Migrasome proteome after ITM2B knockdown in human 786-O renal carcinoma cells (1 to 258 of 516)

ITM2B is a type II transmembrane protein that is often cleaved, and in renal carcinoma cells its N-terminal truncated form promotes migrasome formation. Migrasomes are vesicles that form on the retraction fibres of migrating cells. Here ITM2B was knocked down in 786-O clear-cell renal carcinoma cells, and migrasomes purified by density-gradient centrifugation were compared with migrasomes from control cells. The aim was to find cargo proteins whose loading into migrasomes depends on ITM2B.

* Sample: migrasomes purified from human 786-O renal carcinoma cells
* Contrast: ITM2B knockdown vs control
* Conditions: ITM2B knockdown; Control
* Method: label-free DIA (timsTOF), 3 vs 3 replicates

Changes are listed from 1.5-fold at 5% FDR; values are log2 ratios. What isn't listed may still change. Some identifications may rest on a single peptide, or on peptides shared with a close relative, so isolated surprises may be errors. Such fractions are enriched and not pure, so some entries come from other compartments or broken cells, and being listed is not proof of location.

Of 6412 proteins tested, 251 were higher and 265 lower in “ITM2B knockdown” than in “Control”.

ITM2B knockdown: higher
Gene,Protein name,Log2 fold change,Consistent replicates,q
LRRC58,Leucine-rich repeat-containing protein 58,+2.7,3/3,4e-05
CPA4,Carboxypeptidase A4,+2.6,3/3,5e-05
PIN4,Peptidyl-prolyl cis-trans isomerase NIMA-interacting 4,+1.6,3/3,0.001
CCDC127,Coiled-coil domain-containing protein 127,+1.4,3/3,0.0004
NEU1,Sialidase-1,+1.4,3/3,1e-05
PLEKHA7,Pleckstrin homology domain-containing family A member 7,+1.3,3/3,3e-05
MACROH2A1,Core histone macro-H2A.1,+1.3,3/3,6e-07
LIMA1,LIM domain and actin-binding protein 1,+1.3,3/3,6e-07
ECM2,Extracellular matrix protein 2,+1.2,3/3,0.0004
ST3GAL5,"Lactosylceramide alpha-2,3-sialyltransferase",+1.1,3/3,0.0006
TIMP2,Metalloproteinase inhibitor 2,+1.1,3/3,1e-05
SYTL2,Synaptotagmin-like protein 2,+1.1,3/3,4e-05
PHLDA2,Pleckstrin homology-like domain family A member 2,+1.1,3/3,0.0002
DDX56,Probable ATP-dependent RNA helicase DDX56,+1.1,3/3,0.02
RNPS1,RNA-binding protein with serine-rich domain 1,+1.1,3/3,0.0002
AGPAT4,1-acyl-sn-glycerol-3-phosphate acyltransferase delta,+1.1,3/3,3e-06
C2CD2,C2 domain-containing protein 2,+1.1,3/3,8e-05
TULP3,Tubby-related protein 3,+1.1,3/3,8e-05
UBE2S,Ubiquitin-conjugating enzyme E2 S,+1.1,3/3,0.001
GPAT3,Glycerol-3-phosphate acyltransferase 3,+1.1,3/3,4e-05
ATP7B,Copper-transporting ATPase 2,+1.0,3/3,0.0002
TTLL5,Tubulin polyglutamylase TTLL5,+1.0,3/3,0.01
DENND2B,DENN domain-containing protein 2B,+1.0,3/3,0.003
GJA1,Gap junction alpha-1 protein,+1.0,3/3,0.004
MOSPD2,Motile sperm domain-containing protein 2,+1.0,3/3,0.0001
PPCS,Phosphopantothenate--cysteine ligase,+1.0,3/3,0.0007
STON2,Stonin-2,+1.0,3/3,0.0002
GLYR1,Cytokine-like nuclear factor N-PAC,+1.0,3/3,0.0008
FRG1,Protein FRG1,+1.0,3/3,0.005
CHN1,N-chimaerin,+1.0,3/3,0.001
EBNA1BP2,Probable rRNA-processing protein EBP2,+1.0,3/3,0.0005
TAPT1,Transmembrane anterior posterior transformation protein 1 homolog,+1.0,3/3,0.03
SGCB,Beta-sarcoglycan,+1.0,3/3,0.006
DDX54,ATP-dependent RNA helicase DDX54,+1.0,3/3,0.0002
RPL38,Large ribosomal subunit protein eL38,+1.0,3/3,0.0004
H2AC4/H2AC25/H2AC6,Histone H2A type 1-B/E,+1.0,3/3,3e-05
POLR2K,"DNA-directed RNA polymerases I, II, and III subunit RPABC4",+1.0,3/3,0.0009
OSBPL2,Oxysterol-binding protein-related protein 2,+1.0,3/3,0.01
RPS6KA5,Ribosomal protein S6 kinase alpha-5,+0.9,3/3,0.004
ICOSLG,ICOS ligand,+0.9,3/3,2e-05
LIF,Leukemia inhibitory factor,+0.9,3/3,0.01
H3C1/H3-3A/H3-4/…,Histone H3.1,+0.9,3/3,0.0005
PPP2R5B,Serine/threonine-protein phosphatase 2A 56 kDa regulatory subunit beta isoform,+0.9,3/3,0.0002
RAB9B,Ras-related protein Rab-9B,+0.9,3/3,0.0007
NHP2,H/ACA ribonucleoprotein complex subunit 2,+0.9,3/3,0.0001
KCTD7,BTB/POZ domain-containing protein KCTD7,+0.9,3/3,0.0006
CYB5R1,NADH-cytochrome b5 reductase 1,+0.9,3/3,0.0001
DENND4A,C-myc promoter-binding protein,+0.9,3/3,0.001
AMZ1,Archaemetzincin-1,+0.9,3/3,0.005
SCOC,Short coiled-coil protein,+0.9,3/3,0.0001
CCNYL1,Cyclin-Y-like protein 1,+0.9,3/3,0.0001
SCLY,Selenocysteine lyase,+0.9,3/3,0.01
RRAD,GTP-binding protein RAD,+0.9,3/3,1e-05
UFC1,Ubiquitin-fold modifier-conjugating enzyme 1,+0.9,3/3,0.003
H3-7,Histone H3-7,+0.9,3/3,6e-06
PDZK1IP1,PDZK1-interacting protein 1,+0.9,3/3,4e-05
L1CAM,Neural cell adhesion molecule L1,+0.9,3/3,0.001
MIGA1,Mitoguardin 1,+0.9,3/3,0.003
ABHD3,Phospholipase ABHD3,+0.9,3/3,0.0001
IL4I1,L-amino-acid oxidase,+0.9,3/3,0.001
OSCP1,Protein OSCP1,+0.9,3/3,0.002
SLC16A2,Monocarboxylate transporter 8,+0.9,3/3,3e-05
SP3,Transcription factor Sp3,+0.9,3/3,0.03
SLTM,SAFB-like transcription modulator,+0.9,3/3,0.0004
FIGNL1,Fidgetin-like protein 1,+0.9,3/3,0.03
POLR1F,DNA-directed RNA polymerase I subunit RPA43,+0.9,3/3,0.02
KDELR1,ER lumen protein-retaining receptor 1,+0.9,3/3,0.002
DNAJB14,DnaJ homolog subfamily B member 14,+0.8,3/3,0.0003
CTSC,Dipeptidyl peptidase 1,+0.8,3/3,0.0002
IFT122,Intraflagellar transport protein 122 homolog,+0.8,3/3,0.003
CDK12,Cyclin-dependent kinase 12,+0.8,3/3,0.003
APTX,Aprataxin,+0.8,3/3,0.009
DHRS3,Short-chain dehydrogenase/reductase 3,+0.8,3/3,0.001
PEX1,Peroxisomal ATPase PEX1,+0.8,3/3,0.0008
CA3,Carbonic anhydrase 3,+0.8,3/3,2e-05
SDAD1,Protein SDA1 homolog,+0.8,3/3,0.0002
AP5Z1,AP-5 complex subunit zeta-1,+0.8,3/3,0.002
ELFN2,Protein phosphatase 1 regulatory subunit 29,+0.8,3/3,0.0001
ARID1A,AT-rich interactive domain-containing protein 1A,+0.8,3/3,0.001
RPF1,Ribosome production factor 1,+0.8,3/3,0.0002
STX11,Syntaxin-11,+0.8,3/3,2e-05
TMEM209,Transmembrane protein 209,+0.8,3/3,0.0001
SCAMP2,Secretory carrier-associated membrane protein 2,+0.8,3/3,6e-05
RAB9A,Ras-related protein Rab-9A,+0.8,3/3,2e-05
SENP1,Sentrin-specific protease 1,+0.8,3/3,0.0002
SCFD1,Sec1 family domain-containing protein 1,+0.8,3/3,3e-05
EEPD1,Endonuclease/exonuclease/phosphatase family domain-containing protein 1,+0.8,3/3,0.0007
PAG1,Phosphoprotein associated with glycosphingolipid-enriched microdomains 1,+0.8,3/3,0.0004
TMEM192,Transmembrane protein 192,+0.8,3/3,0.006
PHF6,PHD finger protein 6,+0.8,3/3,0.0002
AKR1C3,Aldo-keto reductase family 1 member C3,+0.8,3/3,0.001
SERPINB7,Serpin B7,+0.8,3/3,4e-05
FAM110B,Protein FAM110B,+0.8,3/3,0.009
NEXN,Nexilin,+0.8,3/3,5e-05
PAQR7,Membrane progestin receptor alpha,+0.8,3/3,0.001
C20orf144,Uncharacterized protein C20orf144,+0.8,3/3,0.0005
ATP10A,Phospholipid-transporting ATPase VA,+0.8,3/3,0.005
ULBP2,UL16-binding protein 2,+0.8,3/3,0.03
NISCH,Nischarin,+0.8,3/3,0.0002
NXPE3,NXPE family member 3,+0.8,3/3,0.0005
PPP1R16A,Protein phosphatase 1 regulatory subunit 16A,+0.8,3/3,5e-05
MRPS26,Small ribosomal subunit protein mS26,+0.8,3/3,0.0001
ORMDL3,ORM1-like protein 3,+0.8,3/3,1e-05
POSTN,Periostin,+0.8,3/3,5e-05
TMEM181,Transmembrane protein 181,+0.8,3/3,0.0003
ASPHD1,Aspartate beta-hydroxylase domain-containing protein 1,+0.8,3/3,0.0005
GSTT2,Glutathione S-transferase theta-2,+0.8,2/2,0.05
ZDHHC3,Palmitoyltransferase ZDHHC3,+0.8,3/3,0.0006
FMC1,Protein FMC1 homolog,+0.8,3/3,1e-05
ABCD3,ATP-binding cassette sub-family D member 3,+0.7,3/3,1e-05
HMOX2,Heme oxygenase 2,+0.7,3/3,1e-05
ALDH4A1,"Delta-1-pyrroline-5-carboxylate dehydrogenase, mitochondrial",+0.7,3/3,0.0001
TARBP2,RISC-loading complex subunit TARBP2,+0.7,3/3,0.02
KXD1,KxDL motif-containing protein 1,+0.7,3/3,0.002
TGFB2,Transforming growth factor beta-2 proprotein,+0.7,3/3,0.0002
GPAT4,Glycerol-3-phosphate acyltransferase 4,+0.7,3/3,0.0001
HRG,Histidine-rich glycoprotein,+0.7,3/3,0.007
CRLF3,Cytokine receptor-like factor 3,+0.7,3/3,0.002
DDX18,ATP-dependent RNA helicase DDX18,+0.7,3/3,4e-05
PTGER4,Prostaglandin E2 receptor EP4 subtype,+0.7,3/3,0.01
ASRGL1,Isoaspartyl peptidase/L-asparaginase,+0.7,3/3,0.0003
PCDH7,Protocadherin-7,+0.7,3/3,0.002
NOP10,H/ACA ribonucleoprotein complex subunit 3,+0.7,3/3,0.0004
UTP23,rRNA-processing protein UTP23 homolog,+0.7,3/3,0.002
RELL2,RELT-like protein 2,+0.7,3/3,0.02
SDR39U1,Epimerase family protein SDR39U1,+0.7,3/3,0.002
DVL3,Segment polarity protein dishevelled homolog DVL-3,+0.7,3/3,0.008
AFAP1,Actin filament-associated protein 1,+0.7,3/3,3e-05
SCYL3,Protein-associating with the carboxyl-terminal domain of ezrin,+0.7,3/3,0.01

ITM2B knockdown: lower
Gene,Protein name,Log2 fold change,Consistent replicates,q
GNPTG,N-acetylglucosamine-1-phosphotransferase subunit gamma,-3.2,2/2,0.0001
ITM2B,Integral membrane protein 2B,-3.0,3/3,7e-07
GLT8D1,Glycosyltransferase 8 domain-containing protein 1,-2.1,3/3,0.009
NDUFB4,NADH dehydrogenase [ubiquinone] 1 beta subcomplex subunit 4,-1.7,3/3,0.0007
COMTD1,Catechol O-methyltransferase domain-containing protein 1,-1.6,3/3,0.0009
ERRFI1,ERBB receptor feedback inhibitor 1,-1.6,3/3,0.0004
SLC38A5,Sodium-coupled neutral amino acid transporter 5,-1.5,3/3,0.0008
SLC19A2,Thiamine transporter 1,-1.5,2/2,0.01
PDCD1LG2,Programmed cell death 1 ligand 2,-1.5,3/3,0.002
EMC10,ER membrane protein complex subunit 10,-1.5,3/3,0.006
ITPK1,Inositol-tetrakisphosphate 1-kinase,-1.5,2/2,0.0005
YIPF5,Protein YIPF5,-1.4,3/3,7e-05
ZNF330,Zinc finger protein 330,-1.4,3/3,0.005
PLAUR,Urokinase plasminogen activator surface receptor,-1.3,3/3,1e-05
RBM22,Pre-mRNA-splicing factor RBM22,-1.3,3/3,0.0003
AP1S1,AP-1 complex subunit sigma-1A,-1.3,3/3,2e-05
NEGR1,Neuronal growth regulator 1,-1.3,3/3,0.01
COPS9,COP9 signalosome complex subunit 9,-1.3,3/3,0.008
CHCHD4,Mitochondrial intermembrane space import and assembly protein 40,-1.3,3/3,0.004
MT2A,Metallothionein-2,-1.3,3/3,0.03
PCBP2,Poly(rC)-binding protein 2,-1.3,3/3,0.0002
ARHGEF35,Rho guanine nucleotide exchange factor 35,-1.2,3/3,0.005
NDUFB11,"NADH dehydrogenase [ubiquinone] 1 beta subcomplex subunit 11, mitochondrial",-1.2,3/3,0.002
NOB1,RNA-binding protein NOB1,-1.2,3/3,0.01
RPL12,Large ribosomal subunit protein uL11,-1.2,3/3,8e-06
NUDT3,Diphosphoinositol polyphosphate phosphohydrolase 1,-1.2,3/3,0.0008
PRNP,Major prion protein,-1.2,3/3,2e-05
UNC5B,Netrin receptor UNC5B,-1.2,2/2,0.01
TRDMT1,tRNA (cytosine(38)-C(5))-methyltransferase,-1.2,3/3,0.0002
HEBP2,Heme-binding protein 2,-1.2,3/3,0.004
UBIAD1,UbiA prenyltransferase domain-containing protein 1,-1.2,3/3,0.002
TIMM23,Mitochondrial import inner membrane translocase subunit Tim23,-1.1,3/3,0.002
COL2A1,Collagen alpha-1(II) chain,-1.1,3/3,0.0006
UBE2M,NEDD8-conjugating enzyme Ubc12,-1.1,3/3,0.002
F13A1,Coagulation factor XIII A chain,-1.1,3/3,0.0005
NME2P1,Putative nucleoside diphosphate kinase,-1.1,3/3,0.0002
COX6B1,Cytochrome c oxidase subunit 6B1,-1.1,3/3,0.0002
P3H4,Endoplasmic reticulum protein SC65,-1.1,3/3,0.0001
GFER,FAD-linked sulfhydryl oxidase ALR,-1.1,3/3,0.0006
FOLR1,Folate receptor alpha,-1.1,3/3,0.006
CHMP5,Charged multivesicular body protein 5,-1.1,3/3,0.002
TMEM167A,Protein kish-A,-1.1,3/3,2e-05
SLC35B2,Adenosine 3'-phospho 5'-phosphosulfate transporter 1,-1.0,3/3,2e-05
MYL12B/MYL12A,Myosin regulatory light chain 12B,-1.0,3/3,0.0001
CDH6,Cadherin-6,-1.0,3/3,0.002
RAB3A,Ras-related protein Rab-3A,-1.0,2/2,0.004
MRPL23,Large ribosomal subunit protein uL23m,-1.0,2/2,0.009
GNB4,Guanine nucleotide-binding protein subunit beta-4,-1.0,3/3,0.0003
CASP7,Caspase-7,-1.0,3/3,2e-05
IER3IP1,Immediate early response 3-interacting protein 1,-1.0,3/3,0.002
PTTG1IP,Pituitary tumor-transforming gene 1 protein-interacting protein,-1.0,3/3,0.004
MZT1,Mitotic-spindle organizing protein 1,-1.0,2/2,0.001
AKR1B10,Aldo-keto reductase family 1 member B10,-1.0,3/3,2e-05
QTRT1,Queuine tRNA-ribosyltransferase catalytic subunit 1,-1.0,3/3,0.0009
GTF3C5,General transcription factor 3C polypeptide 5,-1.0,3/3,0.0004
PCBP1,Poly(rC)-binding protein 1,-1.0,3/3,2e-05
SYVN1,E3 ubiquitin-protein ligase synoviolin,-1.0,3/3,0.0004
TSPAN31,Tetraspanin-31,-1.0,3/3,0.0006
SMAD3,Mothers against decapentaplegic homolog 3,-1.0,3/3,0.003
LSM12,Protein LSM12,-1.0,3/3,0.0005
ENDOD1,Endonuclease domain-containing 1 protein,-1.0,2/2,0.001
MYADM,Myeloid-associated differentiation marker,-1.0,3/3,0.0003
GMPPB,Mannose-1-phosphate guanylyltransferase catalytic subunit beta,-1.0,3/3,0.002
RAB11A,Ras-related protein Rab-11A,-1.0,3/3,0.0008
DHCR7,7-dehydrocholesterol reductase,-1.0,3/3,0.002
IREB2,Iron-responsive element-binding protein 2,-1.0,3/3,0.01
ALDOC,Fructose-bisphosphate aldolase C,-1.0,3/3,0.0008
PGP,Glycerol-3-phosphate phosphatase,-1.0,2/2,0.003
SLC44A2,Choline transporter-like protein 2,-0.9,3/3,0.0004
RBM8A,RNA-binding protein 8A,-0.9,3/3,5e-05
CDV3,Protein CDV3 homolog,-0.9,3/3,1e-05
POGLUT1,Protein O-glucosyltransferase 1,-0.9,3/3,2e-05
FAM177A1,Protein FAM177A1,-0.9,3/3,0.001
DPM3,Dolichol-phosphate mannosyltransferase subunit 3,-0.9,3/3,0.0009
TEX30,Testis-expressed protein 30,-0.9,2/2,0.01
MAGT1,Dolichyl-diphosphooligosaccharide--protein glycosyltransferase subunit MAGT1,-0.9,3/3,0.0001
PPP6C,Serine/threonine-protein phosphatase 6 catalytic subunit,-0.9,3/3,4e-05
TMEM186,Transmembrane protein 186,-0.9,3/3,0.004
SARAF,Store-operated calcium entry-associated regulatory factor,-0.9,3/3,0.0003
ACOT8,Acyl-coenzyme A thioesterase 8,-0.9,3/3,0.0005
ELOVL6,Very long chain fatty acid elongase 6,-0.9,2/2,0.02
JTB,Protein JTB,-0.9,3/3,0.0003
TMEM68,DGAT1/2-independent enzyme synthesizing storage lipids,-0.9,3/3,0.003
HSPA6,Heat shock 70 kDa protein 6,-0.9,3/3,0.001
SEZ6L2,Seizure 6-like protein 2,-0.9,3/3,0.002
ABI2,Abl interactor 2,-0.9,3/3,0.005
MON1B,Vacuolar fusion protein MON1 homolog B,-0.9,3/3,0.02
STX7,Syntaxin-7,-0.9,3/3,7e-05
GTPBP2,GTP-binding protein 2,-0.9,3/3,0.002
OTUD6B,Deubiquitinase OTUD6B,-0.9,3/3,5e-05
SFT2D2,Vesicle transport protein SFT2B,-0.9,3/3,0.0008
TXNIP,Thioredoxin-interacting protein,-0.9,3/3,0.0002
TOLLIP,Toll-interacting protein,-0.9,3/3,0.002
CCN1,CCN family member 1,-0.9,3/3,2e-05
TMEM170A,Transmembrane protein 170A,-0.9,3/3,0.02
SNRPE,Small nuclear ribonucleoprotein E,-0.9,3/3,0.002
GRPEL2,"GrpE protein homolog 2, mitochondrial",-0.9,3/3,0.0004
MFAP3,Microfibril-associated glycoprotein 3,-0.9,3/3,0.0005
RPL30,Large ribosomal subunit protein eL30,-0.9,3/3,8e-05
EMC6,ER membrane protein complex subunit 6,-0.9,3/3,0.0001
WTAP,Pre-mRNA-splicing regulator WTAP,-0.9,3/3,0.005
GGT1,Glutathione hydrolase 1 proenzyme,-0.9,3/3,7e-05
NFATC2IP,NFATC2-interacting protein,-0.9,2/2,0.003
ADGB,Androglobin,-0.9,3/3,0.0007
SPHK1,Sphingosine kinase 1,-0.9,3/3,0.007
OASL,2'-5'-oligoadenylate synthase-like protein,-0.9,3/3,0.002
UBE2D3/UBE2D2,Ubiquitin-conjugating enzyme E2 D3,-0.9,3/3,4e-05
PLEKHA2,Pleckstrin homology domain-containing family A member 2,-0.8,3/3,0.004
CNRIP1,CB1 cannabinoid receptor-interacting protein 1,-0.8,3/3,0.006
TUBA8,Tubulin alpha-8 chain,-0.8,3/3,0.006
RFC3,Replication factor C subunit 3,-0.8,3/3,0.0002
CMPK1,UMP-CMP kinase,-0.8,3/3,5e-05
DUT,"Deoxyuridine 5'-triphosphate nucleotidohydrolase, mitochondrial",-0.8,3/3,8e-05
S100A2,Protein S100-A2,-0.8,3/3,2e-05
GLIPR1,Glioma pathogenesis-related protein 1,-0.8,3/3,0.0004
TMEM165,Putative divalent cation/proton antiporter TMEM165,-0.8,3/3,1e-05
FAM8A1,Protein FAM8A1,-0.8,3/3,0.004
IGFBP2,Insulin-like growth factor-binding protein 2,-0.8,3/3,0.002
MARCKS,Myristoylated alanine-rich C-kinase substrate,-0.8,3/3,8e-06
APOE,Apolipoprotein E,-0.8,3/3,0.003
SQSTM1,Sequestosome-1,-0.8,3/3,1e-05
SMYD3,Histone-lysine N-methyltransferase SMYD3,-0.8,3/3,0.01
SSR1,Translocon-associated protein subunit alpha,-0.8,3/3,0.0001
ITGA2,Integrin alpha-2,-0.8,3/3,7e-05
PARP10,Protein mono-ADP-ribosyltransferase PARP10,-0.8,3/3,0.002
BTF3,Transcription factor BTF3,-0.8,3/3,0.002
ACSL4,Long-chain-fatty-acid--CoA ligase 4,-0.8,3/3,1e-05
CTDP1,RNA polymerase II subunit A C-terminal domain phosphatase,-0.8,3/3,0.006
IFIT1,Antiviral innate immune response effector IFIT1,-0.8,3/3,3e-05

ITM2B itself is among the strongest decreases, as expected from the knockdown. Other decreases include the surface proteins PLAUR and PD-L2 (PDCD1LG2) and the complex I subunits NDUFB4 and NDUFB11, which are candidate cargoes whose sorting into migrasomes may depend on ITM2B. The knockdown line is a single engineered population, so some changes may reflect off-target or line effects rather than loss of ITM2B.